== 3D versus 2D culture in human A673 Ewing sarcoma cells expressing a control shRNA (rows 1–228 of 456) ==

A673 Ewing sarcoma cells carrying a control shRNA against GFP were grown either as three-dimensional cultures or attached to plastic, and their proteomes were compared by TMT-labelled mass spectrometry. The study uses growth without normal attachment to model the stress that metastasizing cells meet when they detach and have to resist anoikis.

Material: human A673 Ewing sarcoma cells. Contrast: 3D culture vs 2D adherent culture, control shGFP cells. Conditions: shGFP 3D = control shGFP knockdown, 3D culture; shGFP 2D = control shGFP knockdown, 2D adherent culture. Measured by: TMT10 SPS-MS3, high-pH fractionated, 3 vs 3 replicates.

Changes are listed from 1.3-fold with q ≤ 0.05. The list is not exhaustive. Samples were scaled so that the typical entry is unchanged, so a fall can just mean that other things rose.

Of 6074 proteins compared, 329 were higher and 127 lower in “shGFP 3D” than in “shGFP 2D”.

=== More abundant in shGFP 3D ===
Glycogenin-1 (GYG1) — 2.1x, 3/3 agree, q=0.005
Glutaredoxin-1 (GLRX) — 2x, 3/3 agree, q=0.003
Pre-mRNA-splicing factor 38B (PRPF38B) — 1.9x, 3/3 agree, q=0.01
S-adenosylmethionine decarboxylase proenzyme (AMD1) — 1.9x, 3/3 agree, q=0.03
Nucleolar and coiled-body phosphoprotein 1 (NOLC1) — 1.9x, 3/3 agree, q=0.005
Centrosome-associated protein ALMS1 (ALMS1) — 1.9x, 3/3 agree, q=0.01
Coiled-coil domain-containing protein 146 (CCDC146) — 1.9x, 3/3 agree, q=0.002
Bromodomain-containing protein 3 (BRD3) — 1.8x, 3/3 agree, q=0.003
Progranulin (GRN) — 1.8x, 3/3 agree, q=0.004
CD63 antigen (CD63) — 1.8x, 3/3 agree, q=0.003
UL16-binding protein 1 (ULBP1) — 1.8x, 3/3 agree, q=0.003
Thymosin beta-10 (TMSB10) — 1.8x, 3/3 agree, q=0.004
ATP synthase peripheral stalk subunit F6, mitochondrial (ATP5PF) — 1.8x, 3/3 agree, q=0.003
Thymosin beta-15A (TMSB15A) — 1.7x, 3/3 agree, q=0.007
Dynein axonemal heavy chain 6 (DNAH6) — 1.7x, 3/3 agree, q=0.007
Cyclin-L1 (CCNL1) — 1.7x, 3/3 agree, q=0.005
Protein dpy-30 homolog (DPY30) — 1.7x, 3/3 agree, q=0.003
Mitochondrial import inner membrane translocase subunit Tim8 B (TIMM8B) — 1.7x, 3/3 agree, q=0.003
Acyl-CoA-binding protein (DBI) — 1.7x, 3/3 agree, q=0.003
Cyclin-L2 (CCNL2) — 1.7x, 3/3 agree, q=0.007
Hepatoma-derived growth factor-related protein 2 (HDGFL2) — 1.7x, 3/3 agree, q=0.004
Protein NCBP2AS2 (NCBP2AS2) — 1.7x, 3/3 agree, q=0.005
Pre-mRNA-splicing factor CWC22 homolog (CWC22) — 1.7x, 3/3 agree, q=0.004
Epithelial membrane protein 3 (EMP3) — 1.7x, 3/3 agree, q=0.003
Bromodomain-containing protein 2 (BRD2) — 1.7x, 3/3 agree, q=0.007
3-hydroxy-3-methylglutaryl-coenzyme A reductase (HMGCR) — 1.6x, 3/3 agree, q=0.003
Enhancer of rudimentary homolog (ERH) — 1.6x, 3/3 agree, q=0.004
Rho GTPase-activating protein 23 (ARHGAP23) — 1.6x, 3/3 agree, q=0.004
Eukaryotic translation initiation factor 4E-binding protein 1 (EIF4EBP1) — 1.6x, 3/3 agree, q=0.004
Platelet-derived growth factor receptor beta (PDGFRB) — 1.6x, 3/3 agree, q=0.006
Cationic amino acid transporter 2 (SLC7A2) — 1.6x, 3/3 agree, q=0.005
Sodium-coupled neutral amino acid symporter 2 (SLC38A2) — 1.6x, 3/3 agree, q=0.002
Tetraspanin-3 (TSPAN3) — 1.6x, 3/3 agree, q=0.003
Zinc finger CCCH domain-containing protein 18 (ZC3H18) — 1.6x, 3/3 agree, q=0.01
Heat shock factor-binding protein 1 (HSBP1) — 1.6x, 3/3 agree, q=0.002
Prefoldin subunit 1 (PFDN1) — 1.6x, 3/3 agree, q=0.003
Ankyrin repeat domain-containing protein 50 (ANKRD50) — 1.6x, 3/3 agree, q=0.006
Mitochondrial import inner membrane translocase subunit Tim9 (TIMM9) — 1.6x, 3/3 agree, q=0.003
Large ribosomal subunit protein bL12m (MRPL12) — 1.6x, 3/3 agree, q=0.003
Transcription initiation factor IIA subunit 1 (GTF2A1) — 1.6x, 3/3 agree, q=0.004
10 kDa heat shock protein, mitochondrial (HSPE1) — 1.6x, 3/3 agree, q=0.003
Barrier-to-autointegration factor (BANF1) — 1.6x, 3/3 agree, q=0.004
Mitochondrial import inner membrane translocase subunit Tim8 A (TIMM8A) — 1.6x, 3/3 agree, q=0.005
Neurogranin (NRGN) — 1.6x, 3/3 agree, q=0.005
Protein transport protein Sec61 subunit gamma (SEC61G) — 1.6x, 3/3 agree, q=0.006
Fatty acyl-CoA reductase 1 (FAR1) — 1.6x, 3/3 agree, q=0.003
Retinitis pigmentosa 9 protein (RP9) — 1.6x, 3/3 agree, q=0.007
Thymosin beta-4 (TMSB4X) — 1.6x, 3/3 agree, q=0.004
Mitochondrial import inner membrane translocase subunit Tim10 (TIMM10) — 1.6x, 3/3 agree, q=0.005
Sodium bicarbonate cotransporter 3 (SLC4A7) — 1.6x, 3/3 agree, q=0.003
Immunoglobulin gamma-1 heavy chain (P0DOX5) — 1.6x, 3/3 agree, q=0.03
Bromodomain-containing protein 8 (BRD8) — 1.5x, 3/3 agree, q=0.003
Cytochrome c oxidase subunit 6B1 (COX6B1) — 1.5x, 3/3 agree, q=0.004
Tetraspanin-14 (TSPAN14) — 1.5x, 3/3 agree, q=0.005
Proteolipid protein 2 (PLP2) — 1.5x, 3/3 agree, q=0.003
Transmembrane protein 39A (TMEM39A) — 1.5x, 3/3 agree, q=0.03
Cadherin EGF LAG seven-pass G-type receptor 3 (CELSR3) — 1.5x, 3/3 agree, q=0.01
Pinin (PNN) — 1.5x, 3/3 agree, q=0.01
Epithelial discoidin domain-containing receptor 1 (DDR1) — 1.5x, 3/3 agree, q=0.02
Guanine nucleotide-binding protein G(I)/G(S)/G(O) subunit gamma-5 (GNG5) — 1.5x, 3/3 agree, q=0.003
Calcium homeostasis endoplasmic reticulum protein (CHERP) — 1.5x, 3/3 agree, q=0.003
Thyroid hormone receptor-associated protein 3 (THRAP3) — 1.5x, 3/3 agree, q=0.01
Non-lysosomal glucosylceramidase (GBA2) — 1.5x, 3/3 agree, q=0.02
Lipase maturation factor 1 (LMF1) — 1.5x, 3/3 agree, q=0.007
Arginine and glutamate-rich protein 1 (ARGLU1) — 1.5x, 3/3 agree, q=0.007
Mitochondrial import inner membrane translocase subunit Tim13 (TIMM13) — 1.5x, 3/3 agree, q=0.004
Dedicator of cytokinesis protein 1 (DOCK1) — 1.5x, 3/3 agree, q=0.004
TP53-regulated inhibitor of apoptosis 1 (TRIAP1) — 1.5x, 3/3 agree, q=0.008
Na(+)/H(+) exchange regulatory cofactor NHE-RF1 (NHERF1) — 1.5x, 3/3 agree, q=0.005
Glutaredoxin-related protein 5, mitochondrial (GLRX5) — 1.5x, 3/3 agree, q=0.003
Prefoldin subunit 6 (PFDN6) — 1.5x, 3/3 agree, q=0.004
Protein piccolo (PCLO) — 1.5x, 3/3 agree, q=0.05
Metallothionein-1E (MT1E) — 1.5x, 3/3 agree, q=0.009
Acyl-CoA 6-desaturase (FADS2) — 1.5x, 3/3 agree, q=0.003
Eukaryotic translation initiation factor 4E-binding protein 2 (EIF4EBP2) — 1.5x, 3/3 agree, q=0.005
Tapasin (TAPBP) — 1.5x, 3/3 agree, q=0.003
Copper transport protein ATOX1 (ATOX1) — 1.5x, 3/3 agree, q=0.005
Macrophage migration inhibitory factor (MIF) — 1.5x, 3/3 agree, q=0.003
2'-5'-oligoadenylate synthase 1 (OAS1) — 1.5x, 3/3 agree, q=0.02
Caveolin-2 (CAV2) — 1.5x, 3/3 agree, q=0.003
Treacle protein (TCOF1) — 1.5x, 3/3 agree, q=0.007
Coxsackievirus and adenovirus receptor (CXADR) — 1.5x, 3/3 agree, q=0.004
Prefoldin subunit 5 (PFDN5) — 1.5x, 3/3 agree, q=0.004
Myotrophin (MTPN) — 1.5x, 3/3 agree, q=0.005
Discoidin domain-containing receptor 2 (DDR2) — 1.5x, 3/3 agree, q=0.003
NADH dehydrogenase [ubiquinone] 1 beta subcomplex subunit 1 (NDUFB1) — 1.5x, 3/3 agree, q=0.01
Junctional adhesion molecule A (F11R) — 1.5x, 3/3 agree, q=0.004
Ras-related protein Rab-10 (RAB10) — 1.5x, 3/3 agree, q=0.005
Chromodomain-helicase-DNA-binding protein 1 (CHD1) — 1.5x, 3/3 agree, q=0.006
Uveal autoantigen with coiled-coil domains and ankyrin repeats (UACA) — 1.5x, 3/3 agree, q=0.03
Protein transport protein Sec61 subunit alpha isoform 2 (SEC61A2) — 1.5x, 3/3 agree, q=0.009
Syntaxin-8 (STX8) — 1.5x, 3/3 agree, q=0.004
Tomoregulin-1 (TMEFF1) — 1.5x, 3/3 agree, q=0.01
Putative peptidyl-tRNA hydrolase PTRHD1 (PTRHD1) — 1.5x, 3/3 agree, q=0.005
Ubiquitin-fold modifier 1 (UFM1) — 1.5x, 3/3 agree, q=0.004
Multiple myeloma tumor-associated protein 2 (MMTAG2) — 1.5x, 3/3 agree, q=0.009
Adenosine 5'-monophosphoramidase HINT2 (HINT2) — 1.5x, 3/3 agree, q=0.004
Regulator of G-protein signaling 19 (RGS19) — 1.5x, 3/3 agree, q=0.01
Splicing factor 3B subunit 5 (SF3B5) — 1.5x, 3/3 agree, q=0.004
Very-long-chain (3R)-3-hydroxyacyl-CoA dehydratase 2 (HACD2) — 1.5x, 3/3 agree, q=0.005
Protein FAM136A (FAM136A) — 1.5x, 3/3 agree, q=0.004
Ras-related protein Rab-3B (RAB3B) — 1.5x, 3/3 agree, q=0.005
Vesicle-associated membrane protein 2 (VAMP2) — 1.5x, 3/3 agree, q=0.007
Zinc finger CCCH-type with G patch domain-containing protein (ZGPAT) — 1.5x, 3/3 agree, q=0.02
Cytochrome c oxidase subunit 5B, mitochondrial (COX5B) — 1.5x, 3/3 agree, q=0.004
Ergosterol biosynthetic protein 28 homolog (ERG28) — 1.5x, 3/3 agree, q=0.004
Stomatin (STOM) — 1.4x, 3/3 agree, q=0.004
Ras-related protein Rab-33A (RAB33A) — 1.4x, 3/3 agree, q=0.007
Cytochrome c oxidase assembly factor 6 homolog (COA6) — 1.4x, 3/3 agree, q=0.006
Glypican-1 (GPC1) — 1.4x, 3/3 agree, q=0.01
Cytochrome c oxidase subunit 5A, mitochondrial (COX5A) — 1.4x, 3/3 agree, q=0.004
Galectin-1 (LGALS1) — 1.4x, 3/3 agree, q=0.004
Choline transporter-like protein 2 (SLC44A2) — 1.4x, 3/3 agree, q=0.003
BOS complex subunit TMEM147 (TMEM147) — 1.4x, 3/3 agree, q=0.005

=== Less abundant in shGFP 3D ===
[Pyruvate dehydrogenase (acetyl-transferring)] kinase isozyme 1, mitochondrial (PDK1) — 2.6x, 3/3 agree, q=0.004
Heme oxygenase 1 (HMOX1) — 2x, 3/3 agree, q=0.002
Cell adhesion molecule 2 (CADM2) — 1.9x, 3/3 agree, q=0.004
Nuclear prelamin A recognition factor (NARF) — 1.8x, 3/3 agree, q=0.01
NAD-dependent protein deacylase sirtuin-5, mitochondrial (SIRT5) — 1.8x, 3/3 agree, q=0.04
Protein tyrosine phosphatase type IVA 1 (PTP4A1) — 1.7x, 3/3 agree, q=0.005
Solute carrier family 2, facilitated glucose transporter member 1 (SLC2A1) — 1.7x, 3/3 agree, q=0.003
Ribonucleoside-diphosphate reductase subunit M2 (RRM2) — 1.6x, 3/3 agree, q=0.002
Bromodomain-containing protein 9 (BRD9) — 1.6x, 3/3 agree, q=0.003
Stromal interaction molecule 2 (STIM2) — 1.6x, 3/3 agree, q=0.004
Cytoplasmic polyadenylation element-binding protein 3 (CPEB3) — 1.6x, 3/3 agree, q=0.008
Proton-coupled zinc antiporter SLC30A1 (SLC30A1) — 1.6x, 3/3 agree, q=0.003
Plastin-2 (LCP1) — 1.6x, 3/3 agree, q=0.02
Ras-related protein Rab-20 (RAB20) — 1.6x, 3/3 agree, q=0.01
Aurora kinase A (AURKA) — 1.5x, 3/3 agree, q=0.003
Fructose-bisphosphate aldolase C (ALDOC) — 1.5x, 3/3 agree, q=0.003
Lysine-specific demethylase 5C (KDM5C) — 1.5x, 3/3 agree, q=0.003
Tight junction protein 2 (TJP2) — 1.5x, 3/3 agree, q=0.006
Mannose-6-phosphate isomerase (MPI) — 1.5x, 3/3 agree, q=0.003
Cytochrome c oxidase subunit 7A2-like, mitochondrial (COX7A2L) — 1.5x, 3/3 agree, q=0.03
Lysine-specific demethylase 5B (KDM5B) — 1.5x, 3/3 agree, q=0.006
G1/S-specific cyclin-D1 (CCND1) — 1.5x, 3/3 agree, q=0.003
NADH-ubiquinone oxidoreductase 75 kDa subunit, mitochondrial (NDUFS1) — 1.5x, 3/3 agree, q=0.003
Transforming growth factor beta-1 proprotein (TGFB1) — 1.5x, 3/3 agree, q=0.003
CDGSH iron-sulfur domain-containing protein 1 (CISD1) — 1.5x, 3/3 agree, q=0.003
Lysine-specific demethylase 4B (KDM4B) — 1.5x, 3/3 agree, q=0.005
Iron-sulfur cluster assembly factor IBA57, mitochondrial (IBA57) — 1.5x, 3/3 agree, q=0.005
Hexokinase-2 (HK2) — 1.5x, 3/3 agree, q=0.003
Ribosomal protein uL30-like (RPL7L1) — 1.5x, 3/3 agree, q=0.004
SIN3-HDAC complex-associated factor (SINHCAF) — 1.4x, 3/3 agree, q=0.04
Cysteine and histidine-rich protein 1 (CYHR1) — 1.4x, 3/3 agree, q=0.01
Neuropeptide W (NPW) — 1.4x, 3/3 agree, q=0.01
Serine/threonine-protein phosphatase PP1-beta catalytic subunit (PPP1CB) — 1.4x, 3/3 agree, q=0.005
ADP-ribosylation factor-binding protein GGA2 (GGA2) — 1.4x, 3/3 agree, q=0.005
NADH dehydrogenase [ubiquinone] flavoprotein 1, mitochondrial (NDUFV1) — 1.4x, 3/3 agree, q=0.004
Actin, alpha cardiac muscle 1 (ACTC1) — 1.4x, 3/3 agree, q=0.003
Dihydrofolate reductase (DHFR) — 1.4x, 3/3 agree, q=0.003
Glutathione S-transferase omega-1 (GSTO1) — 1.4x, 3/3 agree, q=0.004
DNA repair protein RAD51 homolog 3 (RAD51C) — 1.4x, 3/3 agree, q=0.005
Probable ATP-dependent RNA helicase DDX28 (DDX28) — 1.4x, 3/3 agree, q=0.005
tRNA (guanine-N(7)-)-methyltransferase (METTL1) — 1.4x, 3/3 agree, q=0.005
Serine/threonine-protein phosphatase 2A 65 kDa regulatory subunit A alpha isoform (PPP2R1A) — 1.4x, 3/3 agree, q=0.007
Protein LRATD2 (LRATD2) — 1.4x, 3/3 agree, q=0.003
Probable ATP-dependent RNA helicase DDX56 (DDX56) — 1.4x, 3/3 agree, q=0.004
NADH dehydrogenase [ubiquinone] 1 alpha subcomplex subunit 13 (NDUFA13) — 1.4x, 3/3 agree, q=0.006
Asparagine synthetase [glutamine-hydrolyzing] (ASNS) — 1.4x, 3/3 agree, q=0.003
5'-AMP-activated protein kinase catalytic subunit alpha-1 (PRKAA1) — 1.4x, 3/3 agree, q=0.004
Ubiquitin-conjugating enzyme E2 E3 (UBE2E3) — 1.4x, 3/3 agree, q=0.01
WW domain-containing oxidoreductase (WWOX) — 1.4x, 3/3 agree, q=0.005
Adenylosuccinate lyase (ADSL) — 1.4x, 3/3 agree, q=0.005
NADH dehydrogenase [ubiquinone] 1 alpha subcomplex subunit 9, mitochondrial (NDUFA9) — 1.4x, 3/3 agree, q=0.003
Caspase-2 (CASP2) — 1.4x, 3/3 agree, q=0.004
Ankyrin-2 (ANK2) — 1.4x, 3/3 agree, q=0.007
S-adenosylmethionine synthase isoform type-2 (MAT2A) — 1.4x, 3/3 agree, q=0.003
Lysine-specific demethylase 3A (KDM3A) — 1.4x, 3/3 agree, q=0.02
Non-homologous end-joining factor 1 (NHEJ1) — 1.4x, 3/3 agree, q=0.005
Glutathione S-transferase Mu 1 (GSTM1) — 1.4x, 3/3 agree, q=0.006
Hypoxia-inducible factor 1-alpha inhibitor (HIF1AN) — 1.4x, 3/3 agree, q=0.01
RecQ-like DNA helicase BLM (BLM) — 1.4x, 3/3 agree, q=0.01
Actin, cytoplasmic 1 (ACTB) — 1.4x, 3/3 agree, q=0.004
Deubiquitinase DESI2 (DESI2) — 1.4x, 3/3 agree, q=0.01
Dual specificity mitogen-activated protein kinase kinase 6 (MAP2K6) — 1.4x, 3/3 agree, q=0.004
Adenylyltransferase and sulfurtransferase MOCS3 (MOCS3) — 1.4x, 3/3 agree, q=0.01
Diphthine--ammonia ligase (DPH6) — 1.4x, 3/3 agree, q=0.005
Tubulin--tyrosine ligase-like protein 12 (TTLL12) — 1.4x, 3/3 agree, q=0.005
CTD small phosphatase-like protein 2 (CTDSPL2) — 1.4x, 3/3 agree, q=0.01
Nucleic acid dioxygenase ALKBH1 (ALKBH1) — 1.4x, 3/3 agree, q=0.009
Protein O-glucosyltransferase 1 (POGLUT1) — 1.4x, 3/3 agree, q=0.005
Protein ecdysoneless homolog (ECD) — 1.4x, 3/3 agree, q=0.02
Sec1 family domain-containing protein 1 (SCFD1) — 1.4x, 3/3 agree, q=0.007
Phosphoglycerate kinase 1 (PGK1) — 1.4x, 3/3 agree, q=0.005
Trans-3-hydroxy-L-proline dehydratase (L3HYPDH) — 1.4x, 3/3 agree, q=0.006
Lysine-specific demethylase 4A (KDM4A) — 1.4x, 3/3 agree, q=0.003
ATPase family AAA domain-containing protein 2B (ATAD2B) — 1.3x, 3/3 agree, q=0.006
Inositol-3-phosphate synthase 1 (ISYNA1) — 1.3x, 3/3 agree, q=0.005
Acyl-CoA dehydrogenase family member 10 (ACAD10) — 1.3x, 3/3 agree, q=0.004
DNA-directed RNA polymerase III subunit RPC8 (POLR3H) — 1.3x, 3/3 agree, q=0.009
Mitochondrial assembly of ribosomal large subunit protein 1 (MALSU1) — 1.3x, 3/3 agree, q=0.007
Procollagen galactosyltransferase 2 (COLGALT2) — 1.3x, 3/3 agree, q=0.02
Stromal membrane-associated protein 1 (SMAP1) — 1.3x, 3/3 agree, q=0.01
Protein Hikeshi (HIKESHI) — 1.3x, 3/3 agree, q=0.008
Nucleobindin-1 (NUCB1) — 1.3x, 3/3 agree, q=0.004
UDP-N-acetylglucosamine--peptide N-acetylglucosaminyltransferase 110 kDa subunit (OGT) — 1.3x, 3/3 agree, q=0.003
HEAT repeat-containing protein 6 (HEATR6) — 1.3x, 3/3 agree, q=0.005
Cytoskeleton-associated protein 4 (CKAP4) — 1.3x, 3/3 agree, q=0.005
Protein farnesyltransferase/geranylgeranyltransferase type-1 subunit alpha (FNTA) — 1.3x, 3/3 agree, q=0.005
ATP-binding cassette sub-family F member 2 (ABCF2) — 1.3x, 3/3 agree, q=0.006
Bombesin receptor-activated protein C6orf89 (C6orf89) — 1.3x, 3/3 agree, q=0.01
Replication protein A 32 kDa subunit (RPA2) — 1.3x, 3/3 agree, q=0.006
Serpin B8 (SERPINB8) — 1.3x, 3/3 agree, q=0.003
Branched-chain-amino-acid aminotransferase, cytosolic (BCAT1) — 1.3x, 3/3 agree, q=0.005
Procollagen-lysine,2-oxoglutarate 5-dioxygenase 2 (PLOD2) — 1.3x, 3/3 agree, q=0.004
Methionine aminopeptidase 2 (METAP2) — 1.3x, 3/3 agree, q=0.004
Protein arginine N-methyltransferase 7 (PRMT7) — 1.3x, 3/3 agree, q=0.01
Phosphoribosylformylglycinamidine synthase (PFAS) — 1.3x, 3/3 agree, q=0.006
Casein kinase II subunit alpha (CSNK2A1) — 1.3x, 3/3 agree, q=0.005
Cysteine protease ATG4B (ATG4B) — 1.3x, 3/3 agree, q=0.004
NGFI-A-binding protein 2 (NAB2) — 1.3x, 3/3 agree, q=0.008
Uridine-cytidine kinase 1 (UCK1) — 1.3x, 3/3 agree, q=0.03
E3 ubiquitin-protein transferase RMND5A (RMND5A) — 1.3x, 3/3 agree, q=0.008
Torsin-3A (TOR3A) — 1.3x, 3/3 agree, q=0.01
Zinc finger protein-like 1 (ZFPL1) — 1.3x, 3/3 agree, q=0.005
Phosphomevalonate kinase (PMVK) — 1.3x, 3/3 agree, q=0.005
Armadillo repeat-containing protein 6 (ARMC6) — 1.3x, 3/3 agree, q=0.003
5-aminolevulinate synthase, non-specific, mitochondrial (ALAS1) — 1.3x, 3/3 agree, q=0.005
Protein phosphatase methylesterase 1 (PPME1) — 1.3x, 3/3 agree, q=0.004
Phosphoethanolamine/phosphocholine phosphatase (PHOSPHO1) — 1.3x, 3/3 agree, q=0.004
DDRGK domain-containing protein 1 (DDRGK1) — 1.3x, 3/3 agree, q=0.006
Kinesin-like protein KIFC1 (KIFC1) — 1.3x, 3/3 agree, q=0.005
Gamma-aminobutyric acid receptor-associated protein (GABARAP) — 1.3x, 3/3 agree, q=0.005
DNA replication ATP-dependent helicase/nuclease DNA2 (DNA2) — 1.3x, 3/3 agree, q=0.004
Pre-mRNA-processing factor 39 (PRPF39) — 1.3x, 3/3 agree, q=0.008
GDP-fucose protein O-fucosyltransferase 1 (POFUT1) — 1.3x, 3/3 agree, q=0.006
Serine/threonine-protein phosphatase 2A 65 kDa regulatory subunit A beta isoform (PPP2R1B) — 1.3x, 3/3 agree, q=0.007

Glycolysis and glucose-uptake proteins (SLC2A1, HK2, PGK1, ALDOC, PDK1) and heme oxygenase 1 are lower in 3D culture. The proliferation markers RRM2, AURKA and cyclin D1 are also lower in 3D. Glutaredoxin-1, the thymosins TMSB10 and TMSB15A, and the sterol enzymes HMGCR and EBP are higher in 3D.